== Inha, Inhibin alpha chain in Rattus norvegicus ==

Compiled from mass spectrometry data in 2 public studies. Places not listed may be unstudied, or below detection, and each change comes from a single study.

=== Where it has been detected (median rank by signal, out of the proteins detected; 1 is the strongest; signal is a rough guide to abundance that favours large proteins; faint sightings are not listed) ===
ovary — rank 470 of 2400 (1 study)
Sertoli cells — rank 1600 of 4400 (1 study)
spermatids — rank 2100 of 4200 (1 study)
spermatocytes — rank 2300 of 4300 (1 study)